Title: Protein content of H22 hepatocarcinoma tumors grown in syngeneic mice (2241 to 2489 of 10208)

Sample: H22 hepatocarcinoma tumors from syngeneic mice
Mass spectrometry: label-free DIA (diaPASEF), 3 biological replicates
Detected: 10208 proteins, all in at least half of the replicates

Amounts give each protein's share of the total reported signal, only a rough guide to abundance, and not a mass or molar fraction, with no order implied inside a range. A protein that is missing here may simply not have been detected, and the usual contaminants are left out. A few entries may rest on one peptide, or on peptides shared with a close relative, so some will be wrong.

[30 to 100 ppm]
Aladin (Aaas) [P58742]
Acetoacetyl-CoA synthetase (Aacs) [Q9D2R0]
Mitochondrial potassium channel ATP-binding subunit (Abcb8) [Q9CXJ4]
Lysophosphatidylserine lipase ABHD12 (Abhd12) [Q99LR1]
Lysophosphatidic acid phosphatase type 6 (Acp6) [Q8BP40]
Disintegrin and metalloproteinase domain-containing protein 9 (Adam9) [Q61072]
1-acyl-sn-glycerol-3-phosphate acyltransferase delta (Agpat4) [Q8K4X7]
Allograft inflammatory factor 1 (Aif1) [O70200]
GTP:AMP phosphotransferase AK3, mitochondrial (Ak3) [Q9WTP7]
N-acetylglucosamine-6-phosphate deacetylase (Amdhd2) [Q8JZV7]
Amyloid beta A4 precursor protein-binding family B member 1-interacting protein (Apbb1ip) [Q8R5A3]
Arpin (Arpin) [Q9D0A3]
Ubiquitin-like-conjugating enzyme ATG3 (Atg3) [Q9CPX6]
V-type proton ATPase 116 kDa subunit a 1 (Atp6v0a1) [Q9Z1G4]
V-type proton ATPase subunit D (Atp6v1d) [P57746]
Beta-1,4-galactosyltransferase 1 (B4galt1) [P15535]
BRISC and BRCA1-A complex member 1 (Babam1) [Q3UI43]
Transcription regulator protein BACH2 (Bach2) [P97303]
Bleomycin hydrolase (Blmh) [Q8R016]
BolA-like protein 1 (Bola1) [Q9D8S9]
Bromodomain-containing protein 4 (Brd4) [Q9ESU6]
Ribosome biogenesis protein BRX1 homolog (Brix1) [Q9DCA5]
Transcription factor BTF3 homolog 4 (Btf3l4) [Q9CQH7]
Calcium-regulated heat stable protein 1 (Carhsp1) [Q9CR86]
Histone-arginine methyltransferase CARM1 (Carm1) [Q9WVG6]
Caspase-6 (Casp6) [O08738]
Scavenger receptor cysteine-rich type 1 protein M130 (Cd163) [Q2VLH6]
CD2 antigen cytoplasmic tail-binding protein 2 (Cd2bp2) [Q9CWK3]
Platelet glycoprotein 4 (Cd36) [Q08857]
H-2 class II histocompatibility antigen gamma chain (Cd74) [P04441]
CD9 antigen (Cd9) [P40240]
CCAAT/enhancer-binding protein zeta (Cebpz) [P53569]
CCR4-NOT transcription complex subunit 10 (Cnot10) [Q8BH15]
Coatomer subunit gamma-2 (Copg2) [Q9QXK3]
Carboxypeptidase N subunit 2 (Cpn2) [Q9DBB9]
Carnitine O-palmitoyltransferase 2, mitochondrial (Cpt2) [P52825]
Inactive carboxypeptidase-like protein X2 (Cpxm2) [Q9D2L5]
Cysteine-rich protein 1 (Crip1) [P63254]
Cytokine receptor-like factor 3 (Crlf3) [Q9Z2L7]
Quinone oxidoreductase (Cryz) [P47199]
Casein kinase I isoform delta (Csnk1d) [Q9DC28]
Casein kinase II subunit alpha' (Csnk2a2) [O54833]
C-terminal-binding protein 2 (Ctbp2) [P56546]
Cullin-3 (Cul3) [Q9JLV5]
Cullin-5 (Cul5) [Q9D5V5]
NADH-cytochrome b5 reductase 1 (Cyb5r1) [Q9DB73]
Cytochrome b-245 chaperone 1 (Cybc1) [Q3TYS2]
Cytohesin-1 (Cyth1) [Q9QX11]
DCN1-like protein 1 (Dcun1d1) [Q9QZ73]
Probable ATP-dependent RNA helicase DDX56 (Ddx56) [Q9D0R4]
Dihydroorotate dehydrogenase (quinone), mitochondrial (Dhodh) [O35435]
DnaJ homolog subfamily C member 9 (Dnajc9) [Q91WN1]
5-hydroxymethyl-dUMP N-hydrolase (Dnph1) [Q80VJ3]
Cytoplasmic dynein 1 light intermediate chain 2 (Dync1li2) [Q6PDL0]
Early endosome antigen 1 (Eea1) [Q8BL66]
Translation initiation factor eIF2B subunit alpha (Eif2b1) [Q99LC8]
Zinc phosphodiesterase ELAC protein 2 (Elac2) [Q80Y81]
Engulfment and cell motility protein 2 (Elmo2) [Q8BHL5]
Elongator complex protein 2 (Elp2) [Q91WG4]
Enolase-phosphatase E1 (Enoph1) [Q8BGB7]
Ectonucleoside triphosphate diphosphohydrolase 1 (Entpd1) [P55772]
Ergosterol biosynthetic protein 28 homolog (Erg28) [Q9ERY9]
Endoplasmic reticulum metallopeptidase 1 (Ermp1) [Q3UVK0]
Ena/VASP-like protein (Evl) [P70429]
Exocyst complex component 4 (Exoc4) [O35382]
Fibulin-1 (Fbln1) [Q08879]
Fructose-1,6-bisphosphatase isozyme 2 (Fbp2) [P70695]
Four and a half LIM domains protein 1 (Fhl1) [P97447]
Flotillin-2 (Flot2) [Q60634]
Ferric-chelate reductase 1 (FRRS1) [Q8K385]
Alpha-ketoglutarate-dependent dioxygenase FTO (Fto) [Q8BGW1]
Glutamine amidotransferase-like class 1 domain-containing protein 1 (Gatd1) [Q8BFQ8]
Glutamine--fructose-6-phosphate aminotransferase [isomerizing] 2 (Gfpt2) [Q9Z2Z9]
GDP-L-fucose synthase (Gfus) [P23591]
Cytokine-like nuclear factor N-PAC (Glyr1) [Q922P9]
GMP reductase 2 (Gmpr2) [Q99L27]
Guanine nucleotide-binding protein G(q) subunit alpha (Gnaq) [P21279]
N-acetylglucosamine-6-sulfatase (Gns) [Q8BFR4]
Glutathione S-transferase Mu 1 (Gstm1) [P10649]
Glutathione S-transferase Mu 2 (Gstm2) [P15626]
Factor VII-activating protease (Habp2) [Q8K0D2]
Hydroxymethylglutaryl-CoA lyase, mitochondrial (Hmgcl) [P38060]
Heterogeneous nuclear ribonucleoprotein L-like (Hnrnpll) [Q921F4]
Heterogeneous nuclear ribonucleoprotein U-like protein 1 (Hnrnpul1) [Q8VDM6]
HCLS1-binding protein 3 (Hs1bp3) [Q3TC93]
Heat shock protein beta-8 (Hspb8) [Q9JK92]
Interferon-induced protein 44 (Ifi44) [Q8BV66]
Importin-11 (Ipo11) [Q8K2V6]
Integrin alpha-L (Itgal) [P24063]
Integrin alpha-V (Itgav) [P43406]
Inositol 1,4,5-trisphosphate-gated calcium channel ITPR1 (Itpr1) [P11881]
Protein IWS1 homolog (Iws1) [Q8C1D8]
KN motif and ankyrin repeat domain-containing protein 2 (Kank2) [Q8BX02]
KRR1 small subunit processome component homolog (Krr1) [Q8BGA5]
Endoribonuclease LACTB2 (Lactb2) [Q99KR3]
Galectin-3-binding protein (Lgals3bp) [Q07797]
Lysosomal cobalamin transport escort protein LMBD1 (Lmbrd1) [Q8K0B2]
Endoplasmic reticulum junction formation protein lunapark (Lnpk) [Q7TQ95]
Lysophosphatidylcholine acyltransferase 1 (Lpcat1) [Q3TFD2]
Lipoma-preferred partner homolog (Lpp) [Q8BFW7]
Lymphocyte antigen 6A-2/6E-1 (Ly6a) [P05533]
Lymphocyte antigen 75 (Ly75) [Q60767]
Protein LZIC (Lzic) [Q8K3C3]
Dolichyl-diphosphooligosaccharide--protein glycosyltransferase subunit MAGT1 (Magt1) [Q9CQY5]
Mitogen-activated protein kinase 14 (Mapk14) [P47811]
Malignant T-cell-amplified sequence 1 (Mcts1) [Q9DB27]
Methionine aminopeptidase 1 (Metap1) [Q8BP48]
tRNA (guanine-N(7)-)-methyltransferase (Mettl1) [Q9Z120]
Macrophage metalloelastase (Mmp12) [P34960]
Methylmalonyl-CoA mutase, mitochondrial (Mmut) [P16332]
Mitochondrial pyruvate carrier 1 (Mpc1) [P63030]
Methylthioribose-1-phosphate isomerase (Mri1) [Q9CQT1]
Large ribosomal subunit protein mL46 (Mrpl46) [Q9EQI8]
Large ribosomal subunit protein mL50 (Mrpl50) [Q8VDT9]
Large ribosomal subunit protein bL9m (Mrpl9) [Q99N94]
Small ribosomal subunit protein uS15m (Mrps15) [Q9DC71]
Small ribosomal subunit protein mS23 (Mrps23) [Q8VE22]
S-methyl-5'-thioadenosine phosphorylase (Mtap) [Q9CQ65]
Myosin light chain 1/3, skeletal muscle isoform (Myl1) [P05977]
Unconventional myosin-Ie (Myo1e) [E9Q634]
N-acylethanolamine-hydrolyzing acid amidase (Naaa) [Q9D7V9]
Condensin complex subunit 1 (Ncapd2) [Q8K2Z4]
NADH dehydrogenase [ubiquinone] 1 alpha subcomplex subunit 7 (Ndufa7) [Q9Z1P6]
Ubiquitin-like protein NEDD8 (Nedd8) [P29595]
Cysteine desulfurase (Nfs1) [Q9Z1J3]
N-myc-interactor (Nmi) [O35309]
Glycylpeptide N-tetradecanoyltransferase 2 (Nmt2) [O70311]
RNA-binding protein NOB1 (Nob1) [Q8BW10]
Nucleolar complex protein 2 homolog (Noc2l) [Q9WV70]
Nucleolar protein 10 (Nol10) [Q5RJG1]
Nucleolar protein 6 (Nol6) [Q8R5K4]
Nucleolar protein 16 (Nop16) [Q9CPT5]
Ribosyldihydronicotinamide dehydrogenase [quinone] (Nqo2) [Q9JI75]
Nuclear receptor-binding protein (Nrbp1) [Q99J45]
Nurim (Nrm) [Q8VC65]
5'(3')-deoxyribonucleotidase, cytosolic type (Nt5c) [Q9JM14]
Cytosolic purine 5'-nucleotidase (Nt5c2) [Q3V1L4]
Cytosolic Fe-S cluster assembly factor NUBP1 (Nubp1) [Q9R060]
NudC domain-containing protein 3 (Nudcd3) [Q8R1N4]
Nuclear pore complex protein Nup107 (Nup107) [Q8BH74]
Nucleoporin Nup37 (Nup37) [Q9CWU9]
Nuclear pore complex protein Nup50 (Nup50) [Q9JIH2]
Nuclear pore glycoprotein p62 (Nup62) [Q63850]
Oxysterol-binding protein-related protein 9 (Osbpl9) [A2A8Z1]
Ig kappa chain V-VI region XRPC 44 (P01675)
Ig heavy chain V region AC38 205.12 (P06330)
Prolyl 3-hydroxylase 1 (P3h1) [Q3V1T4]
Poly(A) polymerase alpha (Papola) [Q61183]
Prenylcysteine oxidase 1-like (Pcyox1l) [Q8C7K6]
Pyridoxal kinase (Pdxk) [Q8K183]
Lysosomal phospholipase A and acyltransferase (Pla2g15) [Q8VEB4]
Pleckstrin homology domain-containing family O member 2 (Plekho2) [Q8K124]
Pleiotropic regulator 1 (Plrg1) [Q922V4]
Polymerase delta-interacting protein 2 (Poldip2) [Q91VA6]
DNA-directed RNA polymerase II subunit RPB3 (Polr2c) [P97760]
DNA-directed RNA polymerases I, II, and III subunit RPABC1 (Polr2e) [Q80UW8]
Peptidyl-prolyl cis-trans isomerase-like 1 (Ppil1) [Q9D0W5]
Inositol hexakisphosphate and diphosphoinositol-pentakisphosphate kinase 2 (Ppip5k2) [Q6ZQB6]
Serine/threonine-protein phosphatase 6 regulatory subunit 3 (Ppp6r3) [Q922D4]
Guanine nucleotide-exchange factor SEC12 (Preb) [Q9WUQ2]
Protein PRRC2C (Prrc2c) [Q3TLH4]
Proteasome activator complex subunit 4 (Psme4) [Q5SSW2]
Proteasome inhibitor PI31 subunit (Psmf1) [Q8BHL8]
Proteasome assembly chaperone 1 (Psmg1) [Q9JK23]
Prostaglandin E synthase 2 (Ptges2) [Q8BWM0]
Focal adhesion kinase 1 (Ptk2) [P34152]
Tyrosine-protein phosphatase non-receptor type 1 (Ptpn1) [P35821]
Tyrosine-protein phosphatase non-receptor type 11 (Ptpn11) [P35235]
Pumilio homolog 2 (Pum2) [Q80U58]
Transcriptional activator protein Pur-alpha (Pura) [P42669]
Pyrroline-5-carboxylate reductase 2 (Pycr2) [Q922Q4]
Partner of Y14 and mago (Pym1) [Q8CHP5]
Rap1 GTPase-GDP dissociation stimulator 1 (Rap1gds1) [E9Q912]
RNA-binding protein 12 (Rbm12) [Q8R4X3]
Splicing factor 45 (Rbm17) [Q8JZX4]
Pre-mRNA-splicing factor RBM22 (Rbm22) [Q8BHS3]
RNA-binding motif, single-stranded-interacting protein 1 (Rbms1) [Q91W59]
Retinol-binding protein 4 (Rbp4) [Q00724]
Recombining binding protein suppressor of hairless (Rbpj) [P31266]
Oligoribonuclease, mitochondrial (Rexo2) [Q9D8S4]
2-iminobutanoate/2-iminopropanoate deaminase (Rida) [P52760]
Ribonuclease 4 (Rnase4) [Q9JJH1]
Ribosome production factor 2 homolog (Rpf2) [Q9JJ80]
Ribonuclease P protein subunit p40 (Rpp40) [Q8R1F9]
Small ribosomal subunit protein uS14 (Rps29) [P62274]
RRP12-like protein (Rrp12) [Q6P5B0]
U4/U6.U5 tri-snRNP-associated protein 1 (Sart1) [Q9Z315]
Stromal cell-derived factor 2-like protein 1 (Sdf2l1) [Q9ESP1]
SEC23-interacting protein (Sec23ip) [Q6NZC7]
Nucleoporin SEH1 (Seh1l) [Q8R2U0]
Methanethiol oxidase (Selenbp1) [P17563]
Plasminogen activator inhibitor 2, macrophage (Serpinb2) [P12388]
SH2 domain-containing protein 3C (Sh2d3c) [Q9QZS8]
Endophilin-B1 (Sh3glb1) [Q9JK48]
Endophilin-B2 (Sh3glb2) [Q8R3V5]
Paired amphipathic helix protein Sin3a (Sin3a) [Q60520]
Solute carrier family 12 member 7 (Slc12a7) [Q9WVL3]
Monocarboxylate transporter 4 (Slc16a3) [P57787]
Sodium- and chloride-dependent taurine transporter (Slc6a6) [O35316]
Schlafen family member 8 (Slfn8) [B1ARD8]
SRA stem-loop-interacting RNA-binding protein, mitochondrial (Slirp) [Q9D8T7]
SWI/SNF-related matrix-associated actin-dependent regulator of chromatin subfamily D member 2 (Smarcd2) [Q99JR8]
Beta-2-syntrophin (Sntb2) [Q61235]
Sorting nexin-18 (Snx18) [Q91ZR2]
C-Jun-amino-terminal kinase-interacting protein 4 (Spag9) [Q58A65]
Signal recognition particle 14 kDa protein (Srp14) [P16254]
SRSF protein kinase 1 (Srpk1) [O70551]
Double-stranded RNA-binding protein Staufen homolog 1 (Stau1) [Q9Z108]
Metalloreductase STEAP3 (Steap3) [Q8CI59]
Syntaxin-binding protein 3 (Stxbp3) [Q60770]
Transcription elongation factor SPT4-A (Supt4h1a/Supt4h1b) [P63271]
Transcription elongation factor SPT6 (Supt6h) [Q62383]
DNA repair protein SWI5 homolog (Swi5) [Q8K3D3]
Synapse-associated protein 1 (Syap1) [Q9D5V6]
Antigen peptide transporter 1 (Tap1) [P21958]
Transducin beta-like protein 3 (Tbl3) [Q8C4J7]
Testis-expressed protein 264 homolog (Tex264) [E9Q137]
T-cell-specific guanine nucleotide triphosphate-binding protein 2 (Tgtp2/Tgtp1) [Q3T9E4]
Mitochondrial import inner membrane translocase subunit Tim8 B (Timm8b) [P62077]
Transmembrane protein 106B (Tmem106b) [Q80X71]
Transmembrane protein 160 (Tmem160) [Q9D938]
Mechanosensitive cation channel TMEM63B (Tmem63b) [Q3TWI9]
Thioredoxin-related transmembrane protein 2 (Tmx2) [Q9D710]
Mitochondrial import receptor subunit TOM22 homolog (Tomm22) [Q9CPQ3]
Translocating chain-associated membrane protein 1 (Tram1) [Q91V04]
Trafficking protein particle complex subunit 3 (Trappc3) [O55013]
Cdc42-interacting protein 4 (Trip10) [Q8CJ53]
Pachytene checkpoint protein 2 homolog (Trip13) [Q3UA06]
tRNA (guanine(26)-N(2))-dimethyltransferase (Trmt1) [Q3TX08]
Pre-rRNA-processing protein TSR1 homolog (Tsr1) [Q5SWD9]
Tubulin beta-1 chain (Tubb1) [A2AQ07]
UDP-N-acetylhexosamine pyrophosphorylase (Uap1) [Q91YN5]
Ubiquitin-associated protein 2-like (Ubap2l) [Q80X50]
Ubiquitin-conjugating enzyme E2 H (Ube2h) [P62257]
Ubiquitin-conjugating enzyme E2 R2 (Ube2r2) [Q6ZWZ2]
Ubiquitin domain-containing protein UBFD1 (Ubfd1) [Q78JW9]
Ubiquitin recognition factor in ER-associated degradation protein 1 (Ufd1) [P70362]
Protein unc-45 homolog A (Unc45a) [Q99KD5]
Ubiquitin carboxyl-terminal hydrolase 47 (Usp47) [Q8BY87]
U3 small nucleolar RNA-associated protein 18 homolog (Utp18) [Q5SSI6]
Vacuolar protein sorting-associated protein 26B (Vps26b) [Q8C0E2]
Ribosome biogenesis protein WDR12 (Wdr12) [Q9JJA4]
WD repeat-containing protein 70 (Wdr70) [Q3TWF6]
WD repeat-containing protein 75 (Wdr75) [Q3U821]
WD repeat-containing protein 91 (Wdr91) [Q7TMQ7]
Pre-mRNA-splicing factor SYF1 (Xab2) [Q9DCD2]
Synaptobrevin homolog YKT6 (Ykt6) [Q9CQW1]
Zinc finger CCCH-type antiviral protein 1 (Zc3hav1) [Q3UPF5]
Zinc finger CCHC domain-containing protein 8 (Zcchc8) [Q9CYA6]